Danio rerio prom1b (Prominin 1 b) [A0A0R4IGA9]

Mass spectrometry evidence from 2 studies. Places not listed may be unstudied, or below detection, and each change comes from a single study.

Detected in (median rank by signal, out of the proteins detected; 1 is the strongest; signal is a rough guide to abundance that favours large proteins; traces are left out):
- eye [rank 1300 of 2700 (1 study)]
- larva [rank 3000 of 6000 (1 study)]

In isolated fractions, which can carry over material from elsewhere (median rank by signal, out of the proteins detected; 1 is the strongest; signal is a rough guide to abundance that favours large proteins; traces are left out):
- retina photoreceptors, outer segments [rank 190 of 1000 (1 study)]